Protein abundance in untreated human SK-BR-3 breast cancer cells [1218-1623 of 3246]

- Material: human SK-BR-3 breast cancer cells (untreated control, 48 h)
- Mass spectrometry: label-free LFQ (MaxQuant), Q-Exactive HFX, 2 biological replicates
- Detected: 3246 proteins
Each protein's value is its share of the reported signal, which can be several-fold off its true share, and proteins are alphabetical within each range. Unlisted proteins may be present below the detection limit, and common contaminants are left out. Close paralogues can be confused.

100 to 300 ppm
Gene	Name
A0A1W2PNV4	Actin-related protein 2/3 complex subunit 1A
ABCF2	ATP-binding cassette sub-family F member 2
ABHD5	1-acylglycerol-3-phosphate O-acyltransferase ABHD5
ACAA2	3-ketoacyl-CoA thiolase, mitochondrial
ACAD9	Complex I assembly factor ACAD9, mitochondrial
ACOT13	Acyl-coenzyme A thioesterase 13
ACTR1A	Alpha-centractin
ACY1	Aminoacylase-1
AFG3L2	Mitochondrial inner membrane m-AAA protease component AFG3L2
AKR7A2	Aflatoxin B1 aldehyde reductase member 2
ALDH1B1	Aldehyde dehydrogenase X, mitochondrial
AP2A1	AP-2 complex subunit alpha-1
AP2A2	AP-2 complex subunit alpha-2
AP2M1	AP-2 complex subunit mu
ARF6	ADP-ribosylation factor 6
ARFGEF2	Brefeldin A-inhibited guanine nucleotide-exchange protein 2
ARPC1B	Actin-related protein 2/3 complex subunit 1B
ARPC2	Actin-related protein 2/3 complex subunit 2
ATP2A3	Sarcoplasmic/endoplasmic reticulum calcium ATPase 3
ATP6V1A	V-type proton ATPase catalytic subunit A
ATP6V1H	V-type proton ATPase subunit H
BAIAP2	BAR/IMD domain-containing adapter protein 2
BCAM	Basal cell adhesion molecule
BCAT2	Branched-chain-amino-acid aminotransferase, mitochondrial
BCCIP	BRCA2 and CDKN1A-interacting protein
BCLAF1	Bcl-2-associated transcription factor 1
BID	BH3-interacting domain death agonist
BLVRA	Biliverdin reductase A
BPNT1	3'(2'),5'-bisphosphate nucleotidase 1
CHCHD4	Mitochondrial intermembrane space import and assembly protein 40
CISD1	CDGSH iron-sulfur domain-containing protein 1
CLNS1A	Methylosome subunit pICln
CLPP	ATP-dependent Clp protease proteolytic subunit, mitochondrial
CLTA	Clathrin light chain A
CLTB	Clathrin light chain B
CNN3	Calponin-3
CNPY2	Protein canopy homolog 2
COMMD9	COMM domain-containing protein 9
COPS3	COP9 signalosome complex subunit 3
COPS5	COP9 signalosome complex subunit 5
CSTF1	Cleavage stimulation factor subunit 1
CTBP2	C-terminal-binding protein 2
CTSC	Dipeptidyl peptidase 1
CYB5R1	NADH-cytochrome b5 reductase 1
DARS2	Aspartate--tRNA ligase, mitochondrial
DDX42	ATP-dependent RNA helicase DDX42
DHCR24	Delta(24)-sterol reductase
DIAPH1	Protein diaphanous homolog 1
DNAAF5	Dynein axonemal assembly factor 5
DNAJC7	DnaJ homolog subfamily C member 7
DNAJC9	DnaJ homolog subfamily C member 9
DTD1	D-aminoacyl-tRNA deacylase 1
DYNC1I2	Cytoplasmic dynein 1 intermediate chain 2
ECPAS	Proteasome adapter and scaffold protein ECM29
EIF2B3	Translation initiation factor eIF2B subunit gamma
EIF2B4	Translation initiation factor eIF2B subunit delta
EIF3H	Eukaryotic translation initiation factor 3 subunit H
EIF4EBP2	Eukaryotic translation initiation factor 4E-binding protein 2
EIF4G2	Eukaryotic translation initiation factor 4 gamma 2
EPS8L1	Epidermal growth factor receptor kinase substrate 8-like protein 1
ERGIC1	Endoplasmic reticulum-Golgi intermediate compartment protein 1
ESYT1	Extended synaptotagmin-1
FABP5	Fatty acid-binding protein 5
FAF2	FAS-associated factor 2
FAH	Fumarylacetoacetase
FAM136A	Protein FAM136A
FAM83H	Protein FAM83H
FUBP3	Far upstream element-binding protein 3
GALK1	Galactokinase
GDI1	Rab GDP dissociation inhibitor alpha
GDPD3	Lysophospholipase D GDPD3
GFUS	GDP-L-fucose synthase
GLG1	Golgi apparatus protein 1
GNL3	Guanine nucleotide-binding protein-like 3
GNPDA1	Glucosamine-6-phosphate deaminase 1
GOLPH3	Golgi phosphoprotein 3
GPATCH4	G patch domain-containing protein 4
GSN	Gelsolin
GSTO1	Glutathione S-transferase omega-1
GYS1	Glycogen [starch] synthase, muscle
HACD3	Very-long-chain (3R)-3-hydroxyacyl-CoA dehydratase 3
HDAC1	Histone deacetylase 1
HGH1	Protein HGH1 homolog
HID1	Protein HID1
HMOX2	Heme oxygenase 2
HNRNPH2	Heterogeneous nuclear ribonucleoprotein H2
IMMT	MICOS complex subunit MIC60
ITPK1	Inositol-tetrakisphosphate 1-kinase
KGD4	Alpha-ketoglutarate dehydrogenase component 4
LANCL1	Glutathione S-transferase LANCL1
LSM4	U6 snRNA-associated Sm-like protein LSm4
LSM8	U6 snRNA-associated Sm-like protein LSm8
LUC7L2	Putative RNA-binding protein Luc7-like 2
LUC7L3	Luc7-like protein 3
LYPLA2	Acyl-protein thioesterase 2
MAP7	Ensconsin
MPC2	Mitochondrial pyruvate carrier 2
MPI	Mannose-6-phosphate isomerase
MRPL19	Large ribosomal subunit protein bL19m
MRPL37	Large ribosomal subunit protein mL37
MRPL45	Large ribosomal subunit protein mL45
MRPL49	Large ribosomal subunit protein mL49
MRPS18B	Small ribosomal subunit protein mS40
MRPS23	Small ribosomal subunit protein mS23
MRPS25	Small ribosomal subunit protein mS25
MRPS27	Small ribosomal subunit protein mS27
MRPS28	Small ribosomal subunit protein bS1m
MRPS34	Small ribosomal subunit protein mS34
MRPS5	Small ribosomal subunit protein uS5m
MRPS7	Small ribosomal subunit protein uS7m
MRPS9	Small ribosomal subunit protein uS9m
MSH6	DNA mismatch repair protein Msh6
MSTO1	Protein misato homolog 1
MTDH	Protein LYRIC
MTFP1	Mitochondrial fission process protein 1
MTREX	Exosome RNA helicase MTR4
MYCBP	c-Myc-binding protein
NAA10	N-alpha-acetyltransferase 10
NAA50	N-alpha-acetyltransferase 50
NCEH1	Neutral cholesterol ester hydrolase 1
NDUFA8	NADH dehydrogenase [ubiquinone] 1 alpha subcomplex subunit 8
NDUFB3	NADH dehydrogenase [ubiquinone] 1 beta subcomplex subunit 3
NDUFB4	NADH dehydrogenase [ubiquinone] 1 beta subcomplex subunit 4
NDUFS5	NADH dehydrogenase [ubiquinone] iron-sulfur protein 5
NIFK	MKI67 FHA domain-interacting nucleolar phosphoprotein
NIT2	Omega-amidase NIT2
NOL3	Nucleolar protein 3
NPC2	NPC intracellular cholesterol transporter 2
NPEPPS	Puromycin-sensitive aminopeptidase
NT5DC1	5'-nucleotidase domain-containing protein 1
NUBP2	Cytosolic Fe-S cluster assembly factor NUBP2
ODR4	Protein odr-4 homolog
PAIP1	Polyadenylate-binding protein-interacting protein 1
PDCD11	Protein RRP5 homolog
PES1	Pescadillo homolog
PFDN1	Prefoldin subunit 1
PGP	Glycerol-3-phosphate phosphatase
PLCB3	1-phosphatidylinositol 4,5-bisphosphate phosphodiesterase beta-3
PLOD1	Procollagen-lysine,2-oxoglutarate 5-dioxygenase 1
PNN	Pinin
PPP1R8	Nuclear inhibitor of protein phosphatase 1
PPP2R5A	Serine/threonine-protein phosphatase 2A 56 kDa regulatory subunit alpha isoform
PPP3CA	Protein phosphatase 3 catalytic subunit alpha
PRODH	Proline dehydrogenase 1, mitochondrial
PRPS1	Ribose-phosphate pyrophosphokinase 1
PRRC1	Protein PRRC1
PSMB6	Proteasome subunit beta type-6
PSMD14	26S proteasome non-ATPase regulatory subunit 14
PSMD6	26S proteasome non-ATPase regulatory subunit 6
RAD50	DNA repair protein RAD50
RALA	Ras-related protein Ral-A
RANBP2	E3 SUMO-protein ligase RanBP2
RAP2C	Ras-related protein Rap-2c
RBM25	RNA-binding protein 25
RBX1	E3 ubiquitin-protein ligase RBX1
RDX	Radixin
RFC3	Replication factor C subunit 3
RGS10	Regulator of G-protein signaling 10
RPA1	Replication protein A 70 kDa DNA-binding subunit
RPL39P5/RPL39	Putative ribosomal protein eL39-like 5
RPL7L1	Ribosomal protein uL30-like
SARS1	Serine--tRNA ligase, cytoplasmic
SCAMP3	Secretory carrier-associated membrane protein 3
SCIN	Scinderin
SCOC	Short coiled-coil protein
SCRN1	Secernin-1
SDHC	Succinate dehydrogenase cytochrome b560 subunit, mitochondrial
SEC11A	Signal peptidase complex catalytic subunit SEC11A
SEC23A	Protein transport protein Sec23A
SEC24C	Protein transport protein Sec24C
SELENOI	Ethanolaminephosphotransferase 1
SGTA	Small glutamine-rich tetratricopeptide repeat-containing protein alpha
SH3BGRL3	SH3 domain-binding glutamic acid-rich-like protein 3
SLC25A22	Mitochondrial glutamate carrier 1
SMARCA5	SWI/SNF-related matrix-associated actin-dependent regulator of chromatin subfamily A member 5
SMC2	Structural maintenance of chromosomes protein 2
SMC4	Structural maintenance of chromosomes protein 4
SNCG	Gamma-synuclein
SNRNP40	U5 small nuclear ribonucleoprotein 40 kDa protein
SNX3	Sorting nexin-3
SNX5	Sorting nexin-5
SON	Protein SON
SPCS1	Signal peptidase complex subunit 1
SPCS2	Signal peptidase complex subunit 2
SPTBN1	Spectrin beta chain, non-erythrocytic 1
SPTLC1	Serine palmitoyltransferase 1
SPTLC2	Serine palmitoyltransferase 2
SQLE	Squalene monooxygenase
SRP54	Signal recognition particle subunit SRP54
SRP68	Signal recognition particle subunit SRP68
SRP72	Signal recognition particle subunit SRP72
SRRM2	Serine/arginine repetitive matrix protein 2
SRSF10	Serine/arginine-rich splicing factor 10
SRXN1	Sulfiredoxin-1
STRAP	Serine-threonine kinase receptor-associated protein
STUB1	E3 ubiquitin-protein ligase CHIP
SWAP70	Switch-associated protein 70
SYNE1	Nesprin-1
TATDN1	Deoxyribonuclease TATDN1
TCEA1	Transcription elongation factor A protein 1
TFAP2C	Transcription factor AP-2 gamma
THEM6	Protein THEM6
THRAP3	Thyroid hormone receptor-associated protein 3
TIMM23	Mitochondrial import inner membrane translocase subunit Tim23
TMED2	Transmembrane emp24 domain-containing protein 2
TMED4	Transmembrane emp24 domain-containing protein 4
TMEM70	Transmembrane protein 70, mitochondrial
TMOD3	Tropomodulin-3
TMX2	Thioredoxin-related transmembrane protein 2
TOMM34	Mitochondrial import receptor subunit TOM34
TOMM5	Mitochondrial import receptor subunit TOM5 homolog
TPD52L1	Tumor protein D53
TRIM25	E3 ubiquitin/ISG15 ligase TRIM25
TRIM29	Tripartite motif-containing protein 29
TRIM3	Tripartite motif-containing protein 3
TST	Thiosulfate sulfurtransferase
TUBG1/TUBG2	Tubulin gamma-1 chain
TYMP	Thymidine phosphorylase
UBA2	SUMO-activating enzyme subunit 2
UCHL5	Ubiquitin carboxyl-terminal hydrolase isozyme L5
USO1	General vesicular transport factor p115
UTP20	Small subunit processome component 20 homolog
VPS28	Vacuolar protein sorting-associated protein 28 homolog
VPS29	Vacuolar protein sorting-associated protein 29
VTA1	Vacuolar protein sorting-associated protein VTA1 homolog
WARS1	Tryptophan--tRNA ligase, cytoplasmic
WDR77	Methylosome protein WDR77
XPO7	Exportin-7
YBX3	Y-box-binding protein 3
ZNF207	BUB3-interacting and GLEBS motif-containing protein ZNF207
ZNF326	DBIRD complex subunit ZNF326

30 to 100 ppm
Symbol	Protein
ABLIM1	Actin-binding LIM protein 1
ACSS2	Acetyl-coenzyme A synthetase, cytoplasmic
ADISSP	Adipose-secreted signaling protein
AGK	Acylglycerol kinase, mitochondrial
AHCYL1	S-adenosylhomocysteine hydrolase-like protein 1
AKAP1	A-kinase anchor protein 1, mitochondrial
ANXA3	Annexin A3
AP1G1	AP-1 complex subunit gamma-1
AP1S1	AP-1 complex subunit sigma-1A
ARPC3	Actin-related protein 2/3 complex subunit 3
BAG6	Large proline-rich protein BAG6
BUB3	Mitotic checkpoint protein BUB3
C11orf98	Uncharacterized protein C11orf98
CAD	Multifunctional protein CAD
CARM1	Histone-arginine methyltransferase CARM1
CARS1	Cysteine--tRNA ligase, cytoplasmic
CHERP	Calcium homeostasis endoplasmic reticulum protein
CHP1	Calcineurin B homologous protein 1
CLU	Clusterin
COPS2	COP9 signalosome complex subunit 2
COPS4	COP9 signalosome complex subunit 4
COPS7A	COP9 signalosome complex subunit 7a
CTSB	Cathepsin B
CTSZ	Cathepsin Z
CUL4A	Cullin-4A
CYFIP1	Cytoplasmic FMR1-interacting protein 1
DCTN2	Dynactin subunit 2
DCUN1D1	DCN1-like protein 1
DDX19A	ATP-dependent RNA helicase DDX19A
DHCR7	7-dehydrocholesterol reductase
DHTKD1	2-oxoadipate dehydrogenase complex component E1
DNAJC19	Mitochondrial import inner membrane translocase subunit TIM14
DNPH1	5-hydroxymethyl-dUMP N-hydrolase
DPM1	Dolichol-phosphate mannosyltransferase subunit 1
EHD4	EH domain-containing protein 4
EIF2B5	Translation initiation factor eIF2B subunit epsilon
EPB41L1	Band 4.1-like protein 1
EPS15L1	Epidermal growth factor receptor substrate 15-like 1
FAHD1	Oxaloacetate tautomerase FAHD1, mitochondrial
FAM91A1	Protein FAM91A1
FAM98B	Protein FAM98B
FIP1L1	Pre-mRNA 3'-end-processing factor FIP1
FLII	Protein flightless-1 homolog
FTO	Alpha-ketoglutarate-dependent dioxygenase FTO
FXR1	RNA-binding protein FXR1
GID8	Glucose-induced degradation protein 8 homolog
GIPC1	PDZ domain-containing protein GIPC1
GLDC	Glycine dehydrogenase (decarboxylating), mitochondrial
GLTP	Glycolipid transfer protein
GNA11	Guanine nucleotide-binding protein subunit alpha-11
GNAI3	Guanine nucleotide-binding protein G(i) subunit alpha-3
GOLM1	Golgi membrane protein 1
GON7	EKC/KEOPS complex subunit GON7
GORASP2	Golgi reassembly-stacking protein 2
GOSR1	Golgi SNAP receptor complex member 1
GRPEL1	GrpE protein homolog 1, mitochondrial
HEXB	Beta-hexosaminidase subunit beta
HMBS	Porphobilinogen deaminase
HPCAL1/HPCA	Hippocalcin-like protein 1
IDH1	Isocitrate dehydrogenase [NADP] cytoplasmic
IDI1	Isopentenyl-diphosphate Delta-isomerase 1
IGF2R	Cation-independent mannose-6-phosphate receptor
IRF2BP2	Interferon regulatory factor 2-binding protein 2
JUP	Junction plakoglobin
KPNA1	Importin subunit alpha-5
LAP3	Cytosol aminopeptidase
LGALS3BP	Galectin-3-binding protein
LRRFIP1	Leucine-rich repeat flightless-interacting protein 1
LSM2	U6 snRNA-associated Sm-like protein LSm2
LSM7	U6 snRNA-associated Sm-like protein LSm7
M6PR	Cation-dependent mannose-6-phosphate receptor
MAP2K1	Dual specificity mitogen-activated protein kinase kinase 1
MCTS1	Malignant T-cell-amplified sequence 1
MEMO1	Protein MEMO1
MPST	3-mercaptopyruvate sulfurtransferase
MRPL13	Large ribosomal subunit protein uL13m
MRPL23	Large ribosomal subunit protein uL23m
MRPL39	Large ribosomal subunit protein mL39
MRPS16	Small ribosomal subunit protein bS16m
MRPS17	Small ribosomal subunit protein uS17m
MRPS30	Large ribosomal subunit protein mL65
MTA2	Metastasis-associated protein MTA2
MTX1	Metaxin-1
MVP	Major vault protein
MYG1	MYG1 exonuclease
NBN	Nibrin
NCBP1	Nuclear cap-binding protein subunit 1
NCOA3	Nuclear receptor coactivator 3
NDUFB5	NADH dehydrogenase [ubiquinone] 1 beta subcomplex subunit 5, mitochondrial
NDUFS6	NADH dehydrogenase [ubiquinone] iron-sulfur protein 6, mitochondrial
NGDN	Neuroguidin
NHEJ1	Non-homologous end-joining factor 1
NHERF2	Na(+)/H(+) exchange regulatory cofactor NHE-RF2
NMT1	Glycylpeptide N-tetradecanoyltransferase 1
NOB1	RNA-binding protein NOB1
NPLOC4	Nuclear protein localization protein 4 homolog
NSF	Vesicle-fusing ATPase
NUBP1	Cytosolic Fe-S cluster assembly factor NUBP1
NUCKS1	Nuclear ubiquitous casein and cyclin-dependent kinase substrate 1
NUFIP2	FMR1-interacting protein NUFIP2
NUP205	Nuclear pore complex protein Nup205
NXF1	Nuclear RNA export factor 1
PAF1	RNA polymerase II-associated factor 1 homolog
PARVA	Alpha-parvin
PAXX	Protein PAXX
PGAM5	Serine/threonine-protein phosphatase PGAM5, mitochondrial
PGM3	Phosphoacetylglucosamine mutase
PLAA	Phospholipase A-2-activating protein
PMVK	Phosphomevalonate kinase
POLE3	DNA polymerase epsilon subunit 3
POLR1C	DNA-directed RNA polymerases I and III subunit RPAC1
POLR2E	DNA-directed RNA polymerases I, II, and III subunit RPABC1
POMP	Proteasome maturation protein
PPM1A	Protein phosphatase 1A
PPP4C	Serine/threonine-protein phosphatase 4 catalytic subunit
PREX1	Phosphatidylinositol 3,4,5-trisphosphate-dependent Rac exchanger 1 protein
PRPF40A	Pre-mRNA-processing factor 40 homolog A
PSAT1	Phosphoserine aminotransferase
PSIP1	PC4 and SFRS1-interacting protein
PSMD8	26S proteasome non-ATPase regulatory subunit 8
PTGES	Prostaglandin E synthase
PTPN1	Tyrosine-protein phosphatase non-receptor type 1
PTRHD1	Putative peptidyl-tRNA hydrolase PTRHD1
PYCR3	Pyrroline-5-carboxylate reductase 3
RAB21	Ras-related protein Rab-21
RAB31	Ras-related protein Rab-31
RAB8A	Ras-related protein Rab-8A
RBBP4	Histone-binding protein RBBP4
RBM28	RNA-binding protein 28
RCN2	Reticulocalbin-2
RDH13	Retinol dehydrogenase 13
RHOB	Rho-related GTP-binding protein RhoB
RPA2	Replication protein A 32 kDa subunit
RPE	Ribulose-phosphate 3-epimerase
RSL24D1	Probable ribosome biogenesis protein RLP24
RTF2	Replication termination factor 2
SEC61A1	Protein transport protein Sec61 subunit alpha isoform 1
SF3B5	Splicing factor 3B subunit 5
SLC44A2	Choline transporter-like protein 2
SLC5A6	Sodium-dependent multivitamin transporter
SLC7A5	Large neutral amino acids transporter small subunit 1
SNRPB2	U2 small nuclear ribonucleoprotein B''
SPTBN2	Spectrin beta chain, non-erythrocytic 2
SRSF5	Serine/arginine-rich splicing factor 5
STEAP3	Metalloreductase STEAP3
STRBP	Spermatid perinuclear RNA-binding protein
SUCLA2	Succinate--CoA ligase [ADP-forming] subunit beta, mitochondrial
SUGT1	Protein SGT1 homolog
TACC2	Transforming acidic coiled-coil containing protein 2
TBCB	Tubulin-folding cofactor B
TBCD	Tubulin-specific chaperone D
TBL3	Transducin beta-like protein 3
TCOF1	Treacle protein
TECR	Very-long-chain enoyl-CoA reductase
TERF2IP	Telomeric repeat-binding factor 2-interacting protein 1
TIPRL	TIP41-like protein
TKFC	Triokinase/FMN cyclase
TMEM43	Transmembrane protein 43
TMEM65	Transmembrane protein 65
TOP2B	DNA topoisomerase 2-beta
TRIP12	E3 ubiquitin-protein ligase TRIP12
TTC27	Tetratricopeptide repeat protein 27
TWF2	Twinfilin-2
TXNL1	Thioredoxin-like protein 1
UAP1L1	UDP-N-acetylhexosamine pyrophosphorylase-like protein 1
UBR2	E3 ubiquitin-protein ligase UBR2
UMPS	Uridine 5'-monophosphate synthase
UPF1	Regulator of nonsense transcripts 1
UTP3	Something about silencing protein 10
VAC14	Protein VAC14 homolog
VAMP3	Vesicle-associated membrane protein 3
VKORC1L1	Vitamin K epoxide reductase complex subunit 1-like protein 1
WASL	Actin nucleation-promoting factor WASL
WBP11	WW domain-binding protein 11
ZPR1	Zinc finger protein ZPR1